Neurospora crassa NCU04232 – Rho termination factor N-terminal domain-containing protein [Q1K7K0]

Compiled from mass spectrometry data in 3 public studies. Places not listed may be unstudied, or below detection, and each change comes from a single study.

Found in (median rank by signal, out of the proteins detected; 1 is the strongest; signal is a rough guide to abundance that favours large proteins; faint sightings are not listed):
- conidia	rank 990 of 3600 (1 study)
- mycelium	rank 1100 of 3600 (1 study)
- cultured cells	rank 1500 of 3200 (2 studies, 1300 to 1600)